**SEC24C, SEC24 homolog C, COPII coat complex component, Bos taurus [E1BIU0]**

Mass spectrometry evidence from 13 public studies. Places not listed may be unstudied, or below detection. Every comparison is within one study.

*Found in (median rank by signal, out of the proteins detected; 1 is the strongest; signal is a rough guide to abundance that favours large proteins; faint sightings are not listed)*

- granulosa cells [no. 440 of 4100 (1 study)]
- rumen epithelium [no. 670 of 3000 (1 study)]
- myoblasts [no. 970 of 4800 (1 study)]
- arcuate nucleus [no. 950 of 4300 (1 study)]
- kidney [no. 1100 of 5200 (1 study)]
- anterior pituitary [no. 1000 of 3800 (1 study)]
- MDBK cells [no. 960 of 3100 (1 study)]
- MDBK cells (Bos taurus with Caprine alphaherpesvirus 1) [no. 980 of 3100 (1 study)]
- submandibular gland [no. 1100 of 3100 (1 study)]
- cumulus cells [no. 900 of 2100 (1 study)]
- testis [no. 1400 of 4400 (1 study)]
- endometrial epithelial cells [no. 1000 of 1700 (1 study)]
- 8-12 cell embryo [no. 1100 of 1600 (1 study)]
- peripheral blood lymphocytes [no. 1200 of 1900 (1 study)]
- blastocyst [no. 1400 of 2000 (1 study)]